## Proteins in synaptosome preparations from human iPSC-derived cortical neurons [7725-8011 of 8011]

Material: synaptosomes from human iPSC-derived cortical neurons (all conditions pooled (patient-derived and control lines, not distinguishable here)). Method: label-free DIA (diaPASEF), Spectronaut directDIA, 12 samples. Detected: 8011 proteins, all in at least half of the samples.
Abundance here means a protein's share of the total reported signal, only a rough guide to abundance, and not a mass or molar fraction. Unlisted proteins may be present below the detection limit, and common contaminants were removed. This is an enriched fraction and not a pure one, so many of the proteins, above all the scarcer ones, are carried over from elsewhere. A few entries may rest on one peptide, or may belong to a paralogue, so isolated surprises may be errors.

| gene | protein name | abundance (ppm) | detected in |
| --- | --- | --- | --- |
| RIOK2 | Serine/threonine-protein kinase RIO2 | 6.7 | 9/12 |
| PLEKHH3 | Pleckstrin homology domain-containing family H member 3 | 6.7 | 6/12 |
| NSMCE3 | Non-structural maintenance of chromosomes element 3 homolog | 6.7 | 11/12 |
| TSEN34 | tRNA-splicing endonuclease subunit Sen34 | 6.7 | 8/12 |
| TFPI | Tissue factor pathway inhibitor | 6.7 | 6/12 |
| MIGA1 | Mitoguardin 1 | 6.7 | 6/12 |
| ZNF106 | Zinc finger protein 106 | 6.7 | 7/12 |
| TSPAN2 | Tetraspanin-2 | 6.6 | 7/12 |
| CSPP1 | Centrosome and spindle pole-associated protein 1 | 6.6 | 7/12 |
| TTBK2 | Tau-tubulin kinase 2 | 6.6 | 10/12 |
| ZBED5 | Zinc finger BED domain-containing protein 5 | 6.6 | 7/12 |
| ARPP21 | cAMP-regulated phosphoprotein 21 | 6.6 | 11/12 |
| ASTN2 | Astrotactin-2 | 6.6 | 6/12 |
| ITPKC | Inositol-trisphosphate 3-kinase C | 6.6 | 6/12 |
| LMO3 | LIM domain only protein 3 | 6.6 | 7/12 |
| RTKN | Rhotekin | 6.6 | 8/12 |
| DLGAP3 | Disks large-associated protein 3 | 6.5 | 10/12 |
| SBNO1 | Protein strawberry notch homolog 1 | 6.5 | 6/12 |
| ZNF696 | Zinc finger protein 696 | 6.5 | 9/12 |
| VAX1 | Ventral anterior homeobox 1 | 6.5 | 8/12 |
| MBTD1 | MBT domain-containing protein 1 | 6.5 | 6/12 |
| KIF22 | Kinesin-like protein KIF22 | 6.5 | 8/12 |
| PREX2 | Phosphatidylinositol 3,4,5-trisphosphate-dependent Rac exchanger 2 protein | 6.5 | 8/12 |
| ST6GALNAC5 | Alpha-N-acetylgalactosaminide alpha-2,6-sialyltransferase 5 | 6.5 | 7/12 |
| PPIC | Peptidyl-prolyl cis-trans isomerase C | 6.4 | 7/12 |
| ZMYND10 | Zinc finger MYND domain-containing protein 10 | 6.4 | 6/12 |
| KIF4A | Chromosome-associated kinesin KIF4A | 6.4 | 8/12 |
| KCNT2 | Potassium channel subfamily T member 2 | 6.4 | 7/12 |
| FAM174A | Membrane protein FAM174A | 6.4 | 7/12 |
| NAT8L | N-acetylaspartate synthetase | 6.3 | 7/12 |
| SP1 | Transcription factor Sp1 | 6.3 | 11/12 |
| TXNRD3 | Thioredoxin reductase 3 | 6.3 | 8/12 |
| PPP1R14C | Protein phosphatase 1 regulatory subunit 14C | 6.3 | 7/12 |
| SHISA7 | Protein shisa-7 | 6.3 | 10/12 |
| C4A/C4B | Complement C4-A | 6.3 | 8/12 |
| RRAGD | Ras-related GTP-binding protein D | 6.3 | 6/12 |
| KCNMA1 | Calcium-activated potassium channel subunit alpha-1 | 6.2 | 6/12 |
| CALCOCO2 | Calcium-binding and coiled-coil domain-containing protein 2 | 6.2 | 6/12 |
| ZNF691 | Zinc finger protein 691 | 6.2 | 7/12 |
| FUT9 | 4-galactosyl-N-acetylglucosaminide 3-alpha-L-fucosyltransferase 9 | 6.2 | 9/12 |
| ERO1B | ERO1-like protein beta | 6.2 | 9/12 |
| MSANTD7 | Myb/SANT-like DNA-binding domain-containing protein 7 | 6.2 | 9/12 |
| MTHFSD | Methenyltetrahydrofolate synthase domain-containing protein | 6.2 | 6/12 |
| ENTPD3 | Ectonucleoside triphosphate diphosphohydrolase 3 | 6.1 | 7/12 |
| RNF141 | RING finger protein 141 | 6.1 | 8/12 |
| PCGF2 | Polycomb group RING finger protein 2 | 6.1 | 9/12 |
| TAF9B | Transcription initiation factor TFIID subunit 9B | 6.1 | 7/12 |
| U2AF1L4 | Splicing factor U2AF 26 kDa subunit | 6.1 | 7/12 |
| C18orf21 | UPF0711 protein C18orf21 | 6.1 | 6/12 |
| ZDHHC8 | Palmitoyltransferase ZDHHC8 | 6.1 | 10/12 |
| SCYL3 | Protein-associating with the carboxyl-terminal domain of ezrin | 6.1 | 8/12 |
| DPAGT1 | UDP-N-acetylglucosamine--dolichyl-phosphate N-acetylglucosaminephosphotransferase | 6.1 | 6/12 |
| LRRC8B | Volume-regulated anion channel subunit LRRC8B | 6.1 | 9/12 |
| KCNH7 | Voltage-gated inwardly rectifying potassium channel KCNH7 | 6.1 | 9/12 |
| SIK2 | Serine/threonine-protein kinase SIK2 | 6.1 | 6/12 |
| AXL | Tyrosine-protein kinase receptor UFO | 6 | 8/12 |
| LCOR | Ligand-dependent corepressor | 6 | 11/12 |
| MCTS2 | Malignant T-cell-amplified sequence 2 | 6 | 8/12 |
| SLC19A2 | Thiamine transporter 1 | 6 | 9/12 |
| ATP11B | Phospholipid-transporting ATPase IF | 6 | 8/12 |
| COX14 | Cytochrome c oxidase assembly protein COX14 | 6 | 7/12 |
| RNF13 | E3 ubiquitin-protein ligase RNF13 | 6 | 8/12 |
| NEK6 | Serine/threonine-protein kinase Nek6 | 5.9 | 7/12 |
| TYRO3 | Tyrosine-protein kinase receptor TYRO3 | 5.9 | 9/12 |
| INO80C | INO80 complex subunit C | 5.9 | 6/12 |
| KCNJ4 | Inward rectifier potassium channel 4 | 5.9 | 6/12 |
| NIPBL | Nipped-B-like protein | 5.8 | 11/12 |
| PTPN21 | Tyrosine-protein phosphatase non-receptor type 21 | 5.8 | 7/12 |
| EPC1 | Enhancer of polycomb homolog 1 | 5.8 | 10/12 |
| FZD5 | Frizzled-5 | 5.8 | 8/12 |
| TRPM4 | Transient receptor potential cation channel subfamily M member 4 | 5.8 | 6/12 |
| CBX6 | Chromobox protein homolog 6 | 5.8 | 6/12 |
| SPATA13 | Spermatogenesis-associated protein 13 | 5.8 | 7/12 |
| ZNF148 | Zinc finger protein 148 | 5.8 | 7/12 |
| TMEM223 | Transmembrane protein 223 | 5.7 | 7/12 |
| PRIM1 | DNA primase small subunit | 5.7 | 12/12 |
| POU2F1 | POU domain, class 2, transcription factor 1 | 5.7 | 8/12 |
| CTDSPL2 | CTD small phosphatase-like protein 2 | 5.7 | 10/12 |
| F11R | Junctional adhesion molecule A | 5.7 | 6/12 |
| MSL3 | MSL complex subunit 3 | 5.7 | 11/12 |
| INTS2 | Integrator complex subunit 2 | 5.6 | 6/12 |
| WDR75 | WD repeat-containing protein 75 | 5.6 | 6/12 |
| ACD | Adrenocortical dysplasia protein homolog | 5.6 | 10/12 |
| TATDN2 | 3'-5' RNA nuclease TATDN2 | 5.5 | 11/12 |
| RGS20 | Regulator of G-protein signaling 20 | 5.5 | 10/12 |
| AIG1 | Androgen-induced gene 1 protein | 5.5 | 7/12 |
| BUB1B | Mitotic checkpoint serine/threonine-protein kinase BUB1 beta | 5.5 | 10/12 |
| TMCO3 | Transmembrane and coiled-coil domain-containing protein 3 | 5.5 | 6/12 |
| CHSY3 | Chondroitin sulfate synthase 3 | 5.5 | 6/12 |
| SMYD4 | Protein-lysine N-methyltransferase SMYD4 | 5.4 | 10/12 |
| CEP164 | Centrosomal protein of 164 kDa | 5.4 | 8/12 |
| PMS2 | Mismatch repair endonuclease PMS2 | 5.4 | 12/12 |
| TPX2 | Targeting protein for Xklp2 | 5.4 | 10/12 |
| NRDE2 | Nuclear exosome regulator NRDE2 | 5.4 | 6/12 |
| PHC3 | Polyhomeotic-like protein 3 | 5.4 | 8/12 |
| TRH | Pro-thyrotropin-releasing hormone | 5.4 | 6/12 |
| PID1 | PTB-containing, cubilin and LRP1-interacting protein | 5.3 | 9/12 |
| SLC31A1 | High affinity copper uptake protein 1 | 5.3 | 6/12 |
| APCDD1 | Protein APCDD1 | 5.3 | 8/12 |
| SPTLC2 | Serine palmitoyltransferase 2 | 5.3 | 10/12 |
| WDHD1 | WD repeat and HMG-box DNA-binding protein 1 | 5.2 | 10/12 |
| LRRC49 | Leucine-rich repeat-containing protein 49 | 5.2 | 6/12 |
| PTPN13 | Tyrosine-protein phosphatase non-receptor type 13 | 5.2 | 10/12 |
| DPF3 | Zinc finger protein DPF3 | 5.2 | 11/12 |
| SPOCK3 | Testican-3 | 5.1 | 7/12 |
| POTEJ | POTE ankyrin domain family member J | 5.1 | 8/12 |
| PMS1 | PMS1 protein homolog 1 | 5.1 | 7/12 |
| INPP4B | Inositol polyphosphate 4-phosphatase type II | 5.1 | 9/12 |
| HCN2 | Potassium/sodium hyperpolarization-activated cyclic nucleotide-gated channel 2 | 5.1 | 6/12 |
| TMEFF2 | Tomoregulin-2 | 5.1 | 6/12 |
| VPS54 | Vacuolar protein sorting-associated protein 54 | 5.1 | 7/12 |
| TMEM178A | Transmembrane protein 178A | 5.1 | 8/12 |
| LUZP2 | Leucine zipper protein 2 | 5.1 | 6/12 |
| KIAA0586 | Protein TALPID3 | 5 | 9/12 |
| ENTR1 | Endosome-associated-trafficking regulator 1 | 5 | 6/12 |
| DHX32 | Putative pre-mRNA-splicing factor ATP-dependent RNA helicase DHX32 | 5 | 12/12 |
| TMEM39B | Transmembrane protein 39B | 5 | 9/12 |
| PRR14L | Protein PRR14L | 5 | 6/12 |
| NEK3 | Serine/threonine-protein kinase Nek3 | 5 | 8/12 |
| SPATA7 | Spermatogenesis-associated protein 7 | 4.9 | 11/12 |
| OFD1 | Centriole and centriolar satellite protein OFD1 | 4.9 | 8/12 |
| SRBD1 | S1 RNA-binding domain-containing protein 1 | 4.9 | 7/12 |
| PPP1R15B | Protein phosphatase 1 regulatory subunit 15B | 4.9 | 9/12 |
| HMGN5 | High mobility group nucleosome-binding domain-containing protein 5 | 4.9 | 7/12 |
| SKA2 | Spindle and kinetochore-associated protein 2 | 4.9 | 9/12 |
| EPB41L4A | Band 4.1-like protein 4A | 4.9 | 6/12 |
| CHAF1A | Chromatin assembly factor 1 subunit A | 4.9 | 8/12 |
| FBXL17 | F-box/LRR-repeat protein 17 | 4.9 | 8/12 |
| MKI67 | Proliferation marker protein Ki-67 | 4.9 | 7/12 |
| GNL2 | Nucleolar GTP-binding protein 2 | 4.8 | 7/12 |
| MCTP1 | Multiple C2 and transmembrane domain-containing protein 1 | 4.8 | 8/12 |
| IFI27L2 | Interferon alpha-inducible protein 27-like protein 2 | 4.8 | 8/12 |
| KATNIP | Katanin-interacting protein | 4.8 | 6/12 |
| KIRREL3 | Kin of IRRE-like protein 3 | 4.7 | 9/12 |
| CDK5RAP2 | CDK5 regulatory subunit-associated protein 2 | 4.7 | 10/12 |
| ZNF184 | Zinc finger protein 184 | 4.7 | 8/12 |
| CRACDL | CRACD-like protein | 4.7 | 7/12 |
| TRIM37 | E3 ubiquitin-protein ligase TRIM37 | 4.7 | 8/12 |
| PLEKHM1 | Pleckstrin homology domain-containing family M member 1 | 4.7 | 9/12 |
| UTP6 | U3 small nucleolar RNA-associated protein 6 homolog | 4.7 | 6/12 |
| BET1 | BET1 homolog | 4.7 | 7/12 |
| DNAJC18 | DnaJ homolog subfamily C member 18 | 4.7 | 6/12 |
| BEND5 | BEN domain-containing protein 5 | 4.6 | 8/12 |
| ROR2 | Tyrosine-protein kinase transmembrane receptor ROR2 | 4.6 | 6/12 |
| CHD2 | Chromodomain-helicase-DNA-binding protein 2 | 4.6 | 9/12 |
| ZKSCAN8 | Zinc finger protein with KRAB and SCAN domains 8 | 4.6 | 8/12 |
| NOP53 | Ribosome biogenesis protein NOP53 | 4.6 | 9/12 |
| UTP25 | U3 small nucleolar RNA-associated protein 25 homolog | 4.6 | 6/12 |
| FAM89B | Leucine repeat adapter protein 25 | 4.6 | 7/12 |
| TMEM169 | Transmembrane protein 169 | 4.5 | 9/12 |
| BLOC1S2 | Biogenesis of lysosome-related organelles complex 1 subunit 2 | 4.5 | 6/12 |
| FAM204A | Protein FAM204A | 4.5 | 8/12 |
| COL5A2 | Collagen alpha-2(V) chain | 4.5 | 6/12 |
| KNTC1 | Kinetochore-associated protein 1 | 4.5 | 6/12 |
| BBOX1 | Gamma-butyrobetaine dioxygenase | 4.4 | 7/12 |
| RPL7L1 | Ribosomal protein uL30-like | 4.4 | 6/12 |
| MLLT6 | Protein AF-17 | 4.4 | 6/12 |
| ZFC3H1 | Zinc finger C3H1 domain-containing protein | 4.4 | 8/12 |
| CCDC15 | Coiled-coil domain-containing protein 15 | 4.3 | 7/12 |
| SUZ12 | Polycomb protein SUZ12 | 4.3 | 6/12 |
| PRR16 | Protein Largen | 4.3 | 7/12 |
| WIPI1 | WD repeat domain phosphoinositide-interacting protein 1 | 4.3 | 6/12 |
| B4GALT3 | Beta-1,4-galactosyltransferase 3 | 4.2 | 6/12 |
| ZBTB1 | Zinc finger and BTB domain-containing protein 1 | 4.2 | 6/12 |
| INAFM1 | Putative transmembrane protein INAFM1 | 4.2 | 10/12 |
| ECD | Protein ecdysoneless homolog | 4.2 | 6/12 |
| FAM210B | Protein FAM210B, mitochondrial | 4.2 | 9/12 |
| SIX3 | Homeobox protein SIX3 | 4.2 | 6/12 |
| RAB43 | Ras-related protein Rab-43 | 4.1 | 7/12 |
| GAL3ST4 | Galactose-3-O-sulfotransferase 4 | 4.1 | 7/12 |
| CHRM3 | Muscarinic acetylcholine receptor M3 | 4.1 | 6/12 |
| TCAIM | T-cell activation inhibitor, mitochondrial | 4 | 9/12 |
| TC2N | Tandem C2 domains nuclear protein | 4 | 6/12 |
| SCLT1 | Sodium channel and clathrin linker 1 | 4 | 8/12 |
| MEGF9 | Multiple epidermal growth factor-like domains protein 9 | 4 | 11/12 |
| TRNAU1AP | tRNA selenocysteine 1-associated protein 1 | 4 | 7/12 |
| CEP95 | Centrosomal protein of 95 kDa | 3.9 | 8/12 |
| DPH2 | 2-(3-amino-3-carboxypropyl)histidine synthase subunit 2 | 3.9 | 6/12 |
| PARP14 | Protein mono-ADP-ribosyltransferase PARP14 | 3.9 | 6/12 |
| ZNF770 | Zinc finger protein 770 | 3.9 | 10/12 |
| ZCCHC14 | Zinc finger CCHC domain-containing protein 14 | 3.9 | 7/12 |
| HPS3 | BLOC-2 complex member HPS3 | 3.9 | 9/12 |
| FKRP | Ribitol 5-phosphate transferase FKRP | 3.9 | 6/12 |
| DLL1 | Delta-like protein 1 | 3.9 | 6/12 |
| ECT2 | Protein ECT2 | 3.8 | 10/12 |
| KANSL1 | KAT8 regulatory NSL complex subunit 1 | 3.8 | 7/12 |
| NFATC3 | Nuclear factor of activated T-cells, cytoplasmic 3 | 3.8 | 8/12 |
| ALAS1 | 5-aminolevulinate synthase, non-specific, mitochondrial | 3.8 | 8/12 |
| CDS1 | Phosphatidate cytidylyltransferase 1 | 3.8 | 8/12 |
| RBM18 | Probable RNA-binding protein 18 | 3.8 | 6/12 |
| OSBPL3 | Oxysterol-binding protein-related protein 3 | 3.7 | 8/12 |
| SETD5 | Histone-lysine N-methyltransferase SETD5 | 3.7 | 11/12 |
| MFSD14A | Hippocampus abundant transcript 1 protein | 3.7 | 7/12 |
| GRB14 | Growth factor receptor-bound protein 14 | 3.7 | 7/12 |
| PPP2R2C | Serine/threonine-protein phosphatase 2A 55 kDa regulatory subunit B gamma isoform | 3.7 | 7/12 |
| SPNS2 | Sphingosine-1-phosphate transporter SPNS2 | 3.6 | 8/12 |
| DIPK1A | Divergent protein kinase domain 1A | 3.6 | 7/12 |
| NECTIN3 | Nectin-3 | 3.6 | 8/12 |
| ACSS3 | Acyl-CoA synthetase short-chain family member 3, mitochondrial | 3.6 | 6/12 |
| LOXL3 | Lysyl oxidase homolog 3 | 3.6 | 6/12 |
| ZNF460 | Zinc finger protein 460 | 3.6 | 6/12 |
| TPST2 | Protein-tyrosine sulfotransferase 2 | 3.6 | 9/12 |
| ABCC10 | ATP-binding cassette sub-family C member 10 | 3.6 | 7/12 |
| GLS2 | Glutaminase liver isoform, mitochondrial | 3.6 | 8/12 |
| TREX1 | Three-prime repair exonuclease 1 | 3.5 | 7/12 |
| ZKSCAN4 | Zinc finger protein with KRAB and SCAN domains 4 | 3.5 | 7/12 |
| MRPL12 | Large ribosomal subunit protein bL12m | 3.5 | 6/12 |
| OLFML2A | Olfactomedin-like protein 2A | 3.5 | 6/12 |
| SLC26A11 | Sodium-independent sulfate anion transporter | 3.4 | 8/12 |
| TRAK2 | Trafficking kinesin-binding protein 2 | 3.4 | 8/12 |
| PPFIA4 | Liprin-alpha-4 | 3.4 | 9/12 |
| BOC | Brother of CDO | 3.4 | 7/12 |
| ANLN | Anillin | 3.4 | 7/12 |
| USP21 | Ubiquitin carboxyl-terminal hydrolase 21 | 3.3 | 6/12 |
| CDC20 | Cell division cycle protein 20 homolog | 3.3 | 7/12 |
| ZNF667 | Zinc finger protein 667 | 3.3 | 7/12 |
| IDS | Iduronate 2-sulfatase | 3.3 | 6/12 |
| TTF2 | Transcription termination factor 2 | 3.3 | 10/12 |
| CAPN15 | Calpain-15 | 3.2 | 9/12 |
| ZNF687 | Zinc finger protein 687 | 3.2 | 8/12 |
| PEX19 | Peroxisomal biogenesis factor 19 | 3.2 | 7/12 |
| PIGR | Polymeric immunoglobulin receptor | 3.2 | 11/12 |
| REEP4 | Receptor expression-enhancing protein 4 | 3.2 | 6/12 |
| RNF10 | E3 ubiquitin-protein ligase RNF10 | 3.2 | 10/12 |
| BCL7A | B-cell CLL/lymphoma 7 protein family member A | 3.1 | 6/12 |
| KMT2E | Inactive histone-lysine N-methyltransferase 2E | 3.1 | 6/12 |
| ME3 | NADP-dependent malic enzyme, mitochondrial | 3.1 | 6/12 |
| CILP2 | Cartilage intermediate layer protein 2 | 3.1 | 7/12 |
| ACKR3 | Atypical chemokine receptor 3 | 3.1 | 7/12 |
| PSTPIP2 | Proline-serine-threonine phosphatase-interacting protein 2 | 3.1 | 8/12 |
| MFSD14B | Hippocampus abundant transcript-like protein 1 | 3.1 | 7/12 |
| CKAP2L | Cytoskeleton-associated protein 2-like | 3.1 | 9/12 |
| FOXO6 | Forkhead box protein O6 | 3 | 12/12 |
| SENP5 | Sentrin-specific protease 5 | 3 | 6/12 |
| HAUS7 | HAUS augmin-like complex subunit 7 | 3 | 7/12 |
| DNAAF9 | Dynein axonemal assembly factor 9 | 2.9 | 7/12 |
| INTS8 | Integrator complex subunit 8 | 2.9 | 6/12 |
| SLX4IP | Protein SLX4IP | 2.9 | 10/12 |
| PDZRN4 | PDZ domain-containing RING finger protein 4 | 2.9 | 6/12 |
| SNRNP35 | U11/U12 small nuclear ribonucleoprotein 35 kDa protein | 2.8 | 6/12 |
| BCOR | BCL-6 corepressor | 2.8 | 8/12 |
| P3H3 | Prolyl 3-hydroxylase 3 | 2.8 | 6/12 |
| FRMPD3 | FERM and PDZ domain-containing protein 3 | 2.8 | 8/12 |
| RASL12 | Ras-like protein family member 12 | 2.8 | 6/12 |
| B3GALT1 | Beta-1,3-galactosyltransferase 1 | 2.8 | 6/12 |
| GEMIN6 | Gem-associated protein 6 | 2.8 | 6/12 |
| ZNF516 | Zinc finger protein 516 | 2.8 | 6/12 |
| DDR2 | Discoidin domain-containing receptor 2 | 2.7 | 7/12 |
| BRME1 | Break repair meiotic recombinase recruitment factor 1 | 2.7 | 7/12 |
| FANCI | Fanconi anemia group I protein | 2.6 | 8/12 |
| TFAP4 | Transcription factor AP-4 | 2.6 | 12/12 |
| RNASEH1 | Ribonuclease H1 | 2.6 | 9/12 |
| PPP1R26 | Protein phosphatase 1 regulatory subunit 26 | 2.6 | 8/12 |
| ZKSCAN3 | Zinc finger protein with KRAB and SCAN domains 3 | 2.6 | 6/12 |
| CSTPP1 | Centriolar satellite-associated tubulin polyglutamylase complex regulator 1 | 2.5 | 10/12 |
| PLCE1 | 1-phosphatidylinositol 4,5-bisphosphate phosphodiesterase epsilon-1 | 2.4 | 7/12 |
| BEGAIN | Brain-enriched guanylate kinase-associated protein | 2.4 | 6/12 |
| SPRING1 | SREBP regulating gene protein | 2.4 | 8/12 |
| SNAPC1 | snRNA-activating protein complex subunit 1 | 2.3 | 9/12 |
| PLIN2 | Perilipin-2 | 2.3 | 6/12 |
| UBXN8 | UBX domain-containing protein 8 | 2.3 | 6/12 |
| ITGA5 | Integrin alpha-5 | 2 | 6/12 |
| CACNA1G | Voltage-dependent T-type calcium channel subunit alpha-1G | 2 | 8/12 |
| SLC15A2 | Solute carrier family 15 member 2 | 2 | 6/12 |
| MINDY4 | Probable ubiquitin carboxyl-terminal hydrolase MINDY-4 | 2 | 8/12 |
| TET2 | Methylcytosine dioxygenase TET2 | 1.9 | 7/12 |
| STAC | SH3 and cysteine-rich domain-containing protein | 1.9 | 7/12 |
| HBP1 | HMG box-containing protein 1 | 1.8 | 7/12 |
| PMF1 | Polyamine-modulated factor 1 | 1.8 | 6/12 |
| ZDHHC9 | Palmitoyltransferase ZDHHC9 | 1.7 | 6/12 |
| IFT22 | Intraflagellar transport protein 22 homolog | 1.7 | 6/12 |
| MAST3 | Microtubule-associated serine/threonine-protein kinase 3 | 1.6 | 8/12 |
| DPY30 | Protein dpy-30 homolog | 1.6 | 7/12 |
| CLSPN | Claspin | 1.4 | 7/12 |
| KAT14 | Cysteine-rich protein 2-binding protein | 1.4 | 7/12 |
| PDE8B | High affinity cAMP-specific and IBMX-insensitive 3',5'-cyclic phosphodiesterase 8B | 1.4 | 7/12 |
| PRELID3A | PRELI domain containing protein 3A | 1.4 | 6/12 |
| GRIK5 | Glutamate receptor ionotropic, kainate 5 | 1.4 | 9/12 |
| C17orf100 | Uncharacterized protein C17orf100 | 1.3 | 7/12 |
| ZNF391 | Zinc finger protein 391 | 1.2 | 7/12 |
| HIVEP1 | Zinc finger protein 40 | 1.1 | 6/12 |
| SEMG1 | Semenogelin-1 | 1 | 7/12 |
| NRG1 | Pro-neuregulin-1, membrane-bound isoform | 1 | 6/12 |
| NBEAL1 | Neurobeachin-like protein 1 | 0.8 | 7/12 |
| FBXO11 | F-box only protein 11 | 0.7 | 7/12 |
| MT3 | Metallothionein-3 | 0.65 | 6/12 |
| MYCN | N-myc proto-oncogene protein | 0.64 | 7/12 |